Aspartyl protease family protein 2 (APF2) in Arabidopsis thaliana

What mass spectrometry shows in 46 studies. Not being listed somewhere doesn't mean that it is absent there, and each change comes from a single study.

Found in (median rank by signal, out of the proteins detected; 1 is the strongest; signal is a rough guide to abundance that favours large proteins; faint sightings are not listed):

seed — no. 410 of 7800 (1 study)
root — no. 1100 of 6600 (5 studies, 460 to 1900)
shoot — no. 1500 of 5200 (4 studies, 400 to 2000)
leaf — no. 1200 of 3100 (5 studies, 110 to 1900)
leaf trichomes — no. 660 of 940 (1 study)
rosette — no. 1600 of 4600 (2 studies, 1600 to 1700)
dry seed — no. 1400 of 2800 (1 study)
seedling — no. 1900 of 4500 (14 studies, middle half 1300 to 2100)
cell suspension culture — no. 2500 of 4800 (1 study)
whole plant — no. 2800 of 4600 (5 studies, 2100 to 3400)

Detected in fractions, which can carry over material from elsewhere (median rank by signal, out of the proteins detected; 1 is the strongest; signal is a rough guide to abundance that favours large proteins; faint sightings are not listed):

inflorescence, nuclei-enriched extract — no. 120 of 3200 (1 study)
leaf, cell wall — no. 280 of 2300 (1 study)
rosette, apoplast — no. 190 of 780 (1 study)
leaf nuclei, nuclear extract — no. 300 of 1600 (1 study)
seed, monosomes — no. 640 of 6300 (1 study)
root, plasma membrane — no. 730 of 4800 (1 study)
seed, polysomes — no. 920 of 5300 (1 study)

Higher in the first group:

cold acclimation vs non-acclimated, in apoplastic cell wall-associated proteins extracted with CaCl2 from rosettes of Arabidopsis thaliana accession Col-0: 1.7x (n=4)
imbibed (48 h) vs freshly harvested seeds, polysomal fraction, in seeds of Arabidopsis thaliana accession Col-0: 7.4x (n=3)
imbibed (48 h) vs after-ripened seeds, monosomal fraction, in seeds of Arabidopsis thaliana accession Cvi-0: 3.5x (n=3)

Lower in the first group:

Cvi-0 vs Col-0, imbibed seeds, monosomal fraction, in seeds of Arabidopsis thaliana accession Cvi-0 vs seeds of Arabidopsis thaliana accession Col-0: 4.3x (n=3)
Cvi-0 vs Col-0, imbibed seeds, polysomal fraction, in seeds of Arabidopsis thaliana accession Cvi-0 vs seeds of Arabidopsis thaliana accession Col-0: 3.3x (n=3)
72 h white light vs 0 h (etiolated), in whole seedlings of Arabidopsis thaliana Col-0 grown 3 days in the dark: 2.3x (n=3)
96 h white light vs 0 h (etiolated), in whole seedlings of Arabidopsis thaliana Col-0 grown 3 days in the dark: 1.7x (n=3)
150 mM NaCl for 2 days vs untreated, in Col-0, in seedlings of Arabidopsis thaliana Col-0: 2.2x (n=3)
carbon starvation vs control with carbon, in Arabidopsis thaliana Col-0 plants: 2.2x (n=4)
carbon starvation vs control with carbon, in atg5 knockout, in Arabidopsis thaliana plants: 1.8x (n=4)
nitrogen starvation vs control with nitrogen, in atg5 knockout, in Arabidopsis thaliana plants: 2x (n=4)
carbon starvation vs control with carbon, in atg7 knockout, in Arabidopsis thaliana plants: 1.6x (n=4); this study has 3 more such comparisons

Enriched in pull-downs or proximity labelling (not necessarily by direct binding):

YFP-RH3 pull-down vs untransformed control, Pst DC3000 hrcC- inoculated, in anti-GFP pull-downs from leaves of adult Arabidopsis thaliana plants inoculated with Pseudomonas syringae pv. tomato DC3000 hrcC-: 7.6x (n=3)
YFP-RH3 pull-down vs untransformed control, Pst DC3000 (HopZ1a) inoculated, in anti-GFP pull-downs from leaves of adult Arabidopsis thaliana plants inoculated with Pseudomonas syringae pv. tomato DC3000 (HopZ1a): 8.2x (n=3)
FUL-GFP pull-down vs control anti-GFP IP without FUL-GFP, in anti-GFP immunoprecipitates from nuclei of stage 12-16 pistils of Arabidopsis thaliana: quantified only in Pistil FUL-GFP IP (n=3)
TPLATE-GFP pull-down vs Col-0 control, in anti-GFP pull-downs from 4-day-old Arabidopsis thaliana seedlings: quantified only in TPLATE-GFP (n=3)
GFP-AGO1 pull-down vs Col-0 (no GFP) control pull-down, both after 1 h at 37°C, in anti-GFP pull-downs from Arabidopsis thaliana seedlings: 3.7x (n=4)
TML-GFP pull-down vs Col-0 control pull-down, in anti-GFP pull-downs from 5-day-old Arabidopsis thaliana seedlings: 2x (n=3)
AP1 pull-down vs YFP alone, in GFP-trap pull-downs from nuclei of Arabidopsis thaliana shoot tissue: 2.3x (n=3)

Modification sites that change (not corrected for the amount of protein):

S312 phosphorylation (Q9LNJ3): phosphate vs phosphate-starved, in Arabidopsis thaliana suspension cell cultures: quantified only in phosphate (n=4)